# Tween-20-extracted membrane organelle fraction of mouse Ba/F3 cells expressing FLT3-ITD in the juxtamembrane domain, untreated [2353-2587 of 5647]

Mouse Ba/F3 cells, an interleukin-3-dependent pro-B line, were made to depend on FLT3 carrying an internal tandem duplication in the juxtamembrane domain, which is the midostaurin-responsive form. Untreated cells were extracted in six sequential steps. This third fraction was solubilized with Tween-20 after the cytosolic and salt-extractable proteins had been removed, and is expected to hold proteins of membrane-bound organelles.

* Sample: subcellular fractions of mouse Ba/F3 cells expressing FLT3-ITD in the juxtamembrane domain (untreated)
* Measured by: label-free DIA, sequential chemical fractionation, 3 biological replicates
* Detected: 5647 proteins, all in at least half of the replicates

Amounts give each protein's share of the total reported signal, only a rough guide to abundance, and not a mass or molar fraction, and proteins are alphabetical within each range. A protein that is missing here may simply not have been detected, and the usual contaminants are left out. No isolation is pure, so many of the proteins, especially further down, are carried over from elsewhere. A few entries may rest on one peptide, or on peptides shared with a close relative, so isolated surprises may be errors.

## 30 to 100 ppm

| gene | protein | usual location |
| --- | --- | --- |
| Aaas | Aladin | nucleus and nuclear pore complex |
| Add3 | Gamma-adducin | cytoplasm and cytoskeleton |
| Ado | 2-aminoethanethiol dioxygenase |  |
| Agpat1 | 1-acyl-sn-glycerol-3-phosphate acyltransferase alpha | endoplasmic reticulum |
| Akr1c12 |  |  |
| Aldh16a1 | Aldehyde dehydrogenase family 16 member A1 |  |
| Ankrd46 | Ankyrin repeat domain-containing protein 46 | membrane |
| Ap3s1 | AP-3 complex subunit sigma-1 | Golgi and cytoplasmic vesicle membrane |
| Appl2 | DCC-interacting protein 13-beta | early endosome membrane and nucleus |
| Arfgap3 | ADP-ribosylation factor GTPase-activating protein 3 | cytoplasm and Golgi |
| Arhgef2 | Rho guanine nucleotide exchange factor 2 | cytoplasm and cytoskeleton |
| Atp5pd | ATP synthase peripheral stalk subunit d, mitochondrial | mitochondrion |
| Atp6v1c1 | V-type proton ATPase subunit C 1 | cytoplasmic vesicle and secretory vesicle |
| Atxn7l3b | Ataxin-7-like protein 3B | cytoplasm |
| Aurkaip1 | Small ribosomal subunit protein mS38 | mitochondrion and nucleus |
| BC100530 |  |  |
| Bcas2 | Pre-mRNA-splicing factor SPF27 | nucleus and nucleolus |
| Birc6 | Dual E2 ubiquitin-conjugating enzyme/E3 ubiquitin-protein ligase BIRC6 | Golgi and endosome |
| Bop1 | Ribosome biogenesis protein BOP1 | nucleus and nucleolus |
| Bst2 | Bone marrow stromal antigen 2 | Golgi and cell membrane |
| Cant1 | Soluble calcium-activated nucleotidase 1 | endoplasmic reticulum and Golgi |
| Ccdc134 | Coiled-coil domain-containing protein 134 | endoplasmic reticulum and secreted |
| Ccdc88b | Coiled-coil domain-containing protein 88B | membrane and cytoplasm |
| Cdc5l | Cell division cycle 5-like protein | nucleus and cytoplasm |
| Cep131 | Centrosomal protein of 131 kDa | cytoplasm and cytoskeleton |
| Cers6 | Ceramide synthase 6 | endoplasmic reticulum |
| Chtop | Chromatin target of PRMT1 protein | nucleus and nucleolus |
| Clec2d | C-type lectin domain family 2 member D | cell membrane |
| Cln5 | Bis(monoacylglycero)phosphate synthase CLN5 | lysosome and membrane |
| Cog1 | Conserved oligomeric Golgi complex subunit 1 | Golgi |
| Cog6 | Conserved oligomeric Golgi complex subunit 6 | Golgi |
| Cops7a | COP9 signalosome complex subunit 7a | cytoplasm and nucleus |
| Coq7 | NADPH-dependent 3-demethoxyubiquinone 3-hydroxylase, mitochondrial | mitochondrion |
| Cox7a2l |  |  |
| Cox7b | Cytochrome c oxidase subunit 7B, mitochondrial | mitochondrion |
| Cpsf1 | Cleavage and polyadenylation specificity factor subunit 1 | nucleus and nucleoplasm |
| Crk | Adapter molecule crk | cytoplasm and cell membrane |
| Csnk2a2 | Casein kinase II subunit alpha' | nucleus and cytoplasm |
| Cstf3 | Cleavage stimulation factor subunit 3 | nucleus |
| Cul2 | Cullin-2 | nucleus |
| Cux1 |  |  |
| Cwc15 | Spliceosome-associated protein CWC15 homolog | nucleus |
| Dctn1 | Dynactin subunit 1 | cytoplasm and cytoskeleton |
| Dhrs7b | Dehydrogenase/reductase SDR family member 7B | endoplasmic reticulum |
| Dnajb9 | DnaJ homolog subfamily B member 9 | endoplasmic reticulum |
| Dock2 | Dedicator of cytokinesis protein 2 | endomembrane system and cytoplasm |
| Dok3 | Docking protein 3 | cytoplasm and cell membrane |
| Dtd1 | D-aminoacyl-tRNA deacylase 1 | nucleus and cytoplasm |
| Ecsit | Evolutionarily conserved signaling intermediate in Toll pathway, mitochondrial | cytoplasm and nucleus |
| Edem1 | ER degradation-enhancing alpha-mannosidase-like protein 1 | endoplasmic reticulum |
| Efl1 | Elongation factor-like GTPase 1 |  |
| Eif2b3 |  |  |
| Eif2b5 | Translation initiation factor eIF2B subunit epsilon | cytoplasm and cytosol |
| Emc6 | ER membrane protein complex subunit 6 | endoplasmic reticulum |
| Emc8 | ER membrane protein complex subunit 8 | endoplasmic reticulum |
| Emp3 | Epithelial membrane protein 3 | membrane |
| Eral1 | GTPase Era, mitochondrial | mitochondrion |
| Erbin | Erbin | cell junction and hemidesmosome |
| Erlec1 | Endoplasmic reticulum lectin 1 | endoplasmic reticulum |
| Exosc9 | Exosome complex component RRP45 | cytoplasm and nucleus |
| Faah | Fatty-acid amide hydrolase 1 | endoplasmic reticulum and Golgi |
| Fam98b | Protein FAM98B | nucleus and cytoplasm |
| Farsa | Phenylalanine--tRNA ligase alpha subunit | cytoplasm |
| Farsb | Phenylalanine--tRNA ligase beta subunit | cytoplasm |
| Fgfr1op2 | FGFR1 oncogene partner 2 homolog | cytoplasm |
| Ftsj3 | pre-rRNA 2'-O-ribose RNA methyltransferase FTSJ3 | nucleus and nucleolus |
| Fundc2 | FUN14 domain-containing protein 2 | mitochondrion and nucleus |
| Fv1 | Friend virus susceptibility protein 1 |  |
| Fyb1 | FYN-binding protein 1 | cytoplasm and nucleus |
| Gapvd1 | GTPase-activating protein and VPS9 domain-containing protein 1 | membrane and endosome |
| Gatad2a | Transcriptional repressor p66 alpha | nucleus and chromosome |
| Gcnt1 | Beta-1,3-galactosyl-O-glycosyl-glycoprotein beta-1,6-N-acetylglucosaminyltransferase | Golgi |
| Ggps1 | Geranylgeranyl pyrophosphate synthase | cytoplasm and perinuclear region |
| Gipc1 | PDZ domain-containing protein GIPC1 | cytoplasm and membrane |
| Glrx2 | Glutaredoxin-2, mitochondrial | mitochondrion and nucleus |
| Gmip | GEM-interacting protein |  |
| Gnpnat1 | Glucosamine 6-phosphate N-acetyltransferase | Golgi and endosome membrane |
| Golga1 | Golgin subfamily A member 1 | Golgi and cytoplasmic vesicle |
| Gopc | Golgi-associated PDZ and coiled-coil motif-containing protein | cytoplasm and Golgi |
| Grk2 | Beta-adrenergic receptor kinase 1 | cytoplasm and cell membrane |
| Hat1 | Histone acetyltransferase type B catalytic subunit | nucleus and mitochondrion |
| Hcls1 | Hematopoietic lineage cell-specific protein | mitochondrion |
| Hist1h1d |  |  |
| Hmga1 | High mobility group protein HMG-I/HMG-Y | nucleus and chromosome |
| Hnrnph3 |  |  |
| Hsdl1 | Inactive hydroxysteroid dehydrogenase-like protein 1 | mitochondrion |
| Hypk | Huntingtin-interacting protein K | nucleus and cytoplasm |
| Idh1 | Isocitrate dehydrogenase [NADP] cytoplasmic | cytoplasm and cytosol |
| Ilk | Scaffold protein ILK | cell junction and focal adhesion |
| Inf2 | Inverted formin-2 | cytoplasm and perinuclear region |
| Itgal | Integrin alpha-L | cell membrane |
| Itsn2 | Intersectin-2 | cytoplasm |
| Kat8 | Histone acetyltransferase KAT8 | nucleus and chromosome |
| Kif11 | Kinesin-like protein KIF11 | cytoplasm and cytoskeleton |
| Kras | GTPase KRas | cell membrane and endomembrane system |
| Kti12 | Protein KTI12 homolog |  |
| Lancl1 | Glutathione S-transferase LANCL1 | cytoplasm and cell membrane |
| Lgmn | Legumain | lysosome |
| Lims1 | LIM and senescent cell antigen-like-containing domain protein 1 | cell junction and focal adhesion |
| Llph | Protein LLP homolog | nucleus and nucleolus |
| Lman2l | VIP36-like protein | endoplasmic reticulum and Golgi |
| Lmna | Prelamin-A/C | nucleus and nucleoplasm |
| Lpxn | Leupaxin | cytoplasm and cell junction |
| Lrp12 | Low-density lipoprotein receptor-related protein 12 | membrane and coated pit |
| Lrrc40 | Leucine-rich repeat-containing protein 40 |  |
| Lst1 | Leukocyte-specific transcript 1 protein | membrane |
| Lzic | Protein LZIC |  |
| Mad1l1 | Mitotic spindle assembly checkpoint protein MAD1 | nucleus and chromosome |
| Man1a2 | Mannosyl-oligosaccharide 1,2-alpha-mannosidase IB | Golgi |
| Man2a2 | Alpha-mannosidase 2x | Golgi |
| Mapk12 | Mitogen-activated protein kinase 12 | cytoplasm and nucleus |
| Mars2 | Methionine--tRNA ligase, mitochondrial | mitochondrion |
| Mboat7 | Membrane-bound acylglycerophosphatidylinositol O-acyltransferase MBOAT7 | endoplasmic reticulum |
| Mccc2 | Methylcrotonoyl-CoA carboxylase beta chain, mitochondrial | mitochondrion |
| Mcmbp | Mini-chromosome maintenance complex-binding protein | nucleus |
| Mettl26 | Methyltransferase-like 26 |  |
| Mfn1 | Mitofusin-1 | mitochondrion |
| Mrpl10 | Large ribosomal subunit protein uL10m | mitochondrion |
| Mrpl3 | Large ribosomal subunit protein uL3m | mitochondrion |
| Mrpl54 | Large ribosomal subunit protein mL54 | mitochondrion |
| Mrps36 |  |  |
| Mtfr1l | Mitochondrial fission regulator 1-like | mitochondrion |
| Mtnd3 |  |  |
| Mtpap | Poly(A) RNA polymerase, mitochondrial | cytoplasm and mitochondrion |
| Mtx2 | Metaxin-2 | mitochondrion |
| Mvd | Diphosphomevalonate decarboxylase | cytoplasm |
| Mvp | Major vault protein | cytoplasm and nucleus |
| Mycbp | c-Myc-binding protein | cytoplasm and nucleus |
| Myo9b | Unconventional myosin-IXb | cytoplasm and cell cortex |
| Nbeal2 | Neurobeachin-like protein 2 | endoplasmic reticulum |
| Ncapd2 | Condensin complex subunit 1 | nucleus and cytoplasm |
| Ncapg |  |  |
| Ndrg3 | Protein NDRG3 |  |
| Ndufa9 | NADH dehydrogenase [ubiquinone] 1 alpha subcomplex subunit 9, mitochondrial | mitochondrion |
| Ndufb9 | NADH dehydrogenase [ubiquinone] 1 beta subcomplex subunit 9 | mitochondrion |
| Nek7 | Serine/threonine-protein kinase Nek7 | nucleus and cytoplasm |
| Nmd3 | 60S ribosomal export protein NMD3 | cytoplasm and nucleus |
| Nub1 | NEDD8 ultimate buster 1 | nucleus |
| Nup155 | Nuclear pore complex protein Nup155 | nucleus and nuclear pore complex |
| Nusap1 | Nucleolar and spindle-associated protein 1 | cytoplasm and nucleus |
| Odf2l | Protein BCAP | cytoplasm and cytoskeleton |
| Oga | Protein O-GlcNAcase | cytoplasm and nucleus |
| Orai1 | Calcium release-activated calcium channel protein 1 | cell membrane and basolateral cell membrane |
| Osgep | tRNA N6-adenosine threonylcarbamoyltransferase | cytoplasm and nucleus |
| Oxsm | 3-oxoacyl-[acyl-carrier-protein] synthase, mitochondrial | mitochondrion |
| Pag1 | Phosphoprotein associated with glycosphingolipid-enriched microdomains 1 | cell membrane |
| Paip1 | Polyadenylate-binding protein-interacting protein 1 | cytoplasm |
| Pdcl | Phosducin-like protein | cell projection and cilium |
| Pdcl3 | Phosducin-like protein 3 | cytoplasm and perinuclear region |
| Pde6d | Retinal rod rhodopsin-sensitive cGMP 3',5'-cyclic phosphodiesterase subunit delta | cytoplasm and cytosol |
| Pepd | Xaa-Pro dipeptidase |  |
| Pes1 | Pescadillo homolog | nucleus and nucleolus |
| Pfkm | ATP-dependent 6-phosphofructokinase, muscle type | cytoplasm and cell projection |
| Phf23 | PHD finger protein 23 | nucleus and cytoplasm |
| Pi4ka | Phosphatidylinositol 4-kinase alpha | cytoplasm and cell membrane |
| Pla2g16 |  |  |
| Pld4 | 5'-3' exonuclease PLD4 | endoplasmic reticulum and Golgi |
| Poldip3 | Polymerase delta-interacting protein 3 | nucleus and cytoplasm |
| Ppp1cb | Serine/threonine-protein phosphatase PP1-beta catalytic subunit | cytoplasm and nucleus |
| Ppp2r5d |  |  |
| Ppp4r2 | Serine/threonine-protein phosphatase 4 regulatory subunit 2 | cytoplasm and cytoskeleton |
| Pqlc3 |  |  |
| Pradc1 | Protease-associated domain-containing protein 1 | secreted |
| Prelid3b | PRELI domain containing protein 3B |  |
| Prkaca | cAMP-dependent protein kinase catalytic subunit alpha | cytoplasm and cell membrane |
| Prorsd1 | Prolyl-tRNA synthetase associated domain-containing protein 1 |  |
| Prpf3 | U4/U6 small nuclear ribonucleoprotein Prp3 | nucleus |
| Prps2 | Ribose-phosphate pyrophosphokinase 2 |  |
| Prrc2a | Protein PRRC2A | cytoplasm and nucleus |
| Ptbp2 | Polypyrimidine tract-binding protein 2 | nucleus |
| Ptcd2 | Pentatricopeptide repeat-containing protein 2, mitochondrial | mitochondrion |
| Ptgr2 | Prostaglandin reductase 2 | cytoplasm |
| Purb | Transcriptional regulator protein Pur-beta | nucleus |
| Rab31 | Ras-related protein Rab-31 | early endosome and Golgi |
| Rab3gap2 | Rab3 GTPase-activating protein non-catalytic subunit | cytoplasm and endoplasmic reticulum |
| Rala | Ras-related protein Ral-A | cell membrane and cleavage furrow |
| Rasa3 | Ras GTPase-activating protein 3 |  |
| Rasal3 | RAS protein activator like-3 | cytoplasm and cell cortex |
| Raver1 | Ribonucleoprotein PTB-binding 1 | nucleus and cytoplasm |
| Rbm10 |  |  |
| Rbmx | RNA-binding motif protein, X chromosome | nucleus |
| Rbpj | Recombining binding protein suppressor of hairless | nucleus and cytoplasm |
| Rcsd1 | CapZ-interacting protein |  |
| Rela | Transcription factor p65 | nucleus and cytoplasm |
| Rfc4 | Replication factor C subunit 4 | nucleus |
| Rfk | Riboflavin kinase | cytoplasm |
| Rmdn3 | Regulator of microtubule dynamics protein 3 | mitochondrion and cytoplasm |
| Rnaseh2c | Ribonuclease H2 subunit C | nucleus |
| Rnf114 | E3 ubiquitin-protein ligase RNF114 | cytoplasm and nucleus |
| Rp2 | Protein XRP2 | cell membrane and cell projection |
| Rsad1 | Radical S-adenosyl methionine domain-containing protein 1, mitochondrial | mitochondrion |
| Scel | Sciellin | cytoplasm and membrane |
| Scrib | Protein scribble homolog | cell membrane and cell junction |
| Sec13 | Protein SEC13 homolog | cytoplasmic vesicle and copii-coated vesicle membrane |
| Seh1l | Nucleoporin SEH1 | chromosome and centromere |
| Sema4d | Semaphorin-4D | cell membrane |
| Sh3glb2 | Endophilin-B2 | cytoplasm |
| Sla2 | Src-like-adapter 2 | cytoplasm and cell membrane |
| Slc18a2 | Synaptic vesicular amine transporter | cytoplasmic vesicle and secretory vesicle |
| Slc22a3 | Solute carrier family 22 member 3 | cell membrane and apical cell membrane |
| Slc35a1 | CMP-sialic acid transporter | Golgi |
| Slmap | Sarcolemmal membrane-associated protein | cell membrane and sarcolemma |
| Smarca5 | SWI/SNF-related matrix-associated actin-dependent regulator of chromatin subfamily A member 5 | nucleus and chromosome |
| Smc1a | Structural maintenance of chromosomes protein 1A | nucleus and chromosome |
| Smc4 | Structural maintenance of chromosomes protein 4 | nucleus and cytoplasm |
| Smg9 | Nonsense-mediated mRNA decay factor SMG9 |  |
| Smim15 | Small integral membrane protein 15 | membrane |
| Snapin | SNARE-associated protein Snapin | membrane and cytoplasm |
| Spag7 | Sperm-associated antigen 7 | nucleus |
| St3gal4 | CMP-N-acetylneuraminate-beta-galactosamide-alpha-2,3-sialyltransferase 4 | Golgi |
| Stat3 | Signal transducer and activator of transcription 3 | cytoplasm and nucleus |
| Stk24 | Serine/threonine-protein kinase 24 | cytoplasm and nucleus |
| Strbp | Spermatid perinuclear RNA-binding protein | cytoplasm and cytoskeleton |
| Strip1 | Striatin-interacting protein 1 | cytoplasm |
| Strn3 | Striatin-3 | cytoplasm and membrane |
| Syap1 | Synapse-associated protein 1 | cytoplasm and perinuclear region |
| Syvn1 | E3 ubiquitin-protein ligase synoviolin | endoplasmic reticulum |
| Tcirg1 |  |  |
| Tcof1 | Treacle protein | nucleus and nucleolus |
| Tfb1m | Dimethyladenosine transferase 1, mitochondrial | mitochondrion |
| Thg1l | Probable tRNA(His) guanylyltransferase | cytoplasm and mitochondrion |
| Tomm34 | Mitochondrial import receptor subunit TOM34 | cytoplasm and mitochondrion |
| Tprkb | EKC/KEOPS complex subunit Tprkb | cytoplasm and cytosol |
| Trabd | TraB domain-containing protein |  |
| Trip12 | E3 ubiquitin-protein ligase TRIP12 | nucleus and nucleoplasm |
| Ttc19 | Tetratricopeptide repeat protein 19, mitochondrial | mitochondrion |
| Twf1 | Twinfilin-1 | cytoplasm and cytoskeleton |
| Ube3a | Ubiquitin-protein ligase E3A | cytoplasm and nucleus |
| Ubl3 | Ubiquitin-like protein 3 | cell membrane |
| Ubl4a | Ubiquitin-like protein 4A | cytoplasm and cytosol |
| Ubr4 | E3 ubiquitin-protein ligase UBR4 | cytoplasm and cytoskeleton |
| Unc45a | Protein unc-45 homolog A | cytoplasm and perinuclear region |
| Usp47 | Ubiquitin carboxyl-terminal hydrolase 47 | cytoplasm |
| Vav1 | Proto-oncogene vav |  |
| Zfpm1 | Zinc finger protein ZFPM1 | nucleus |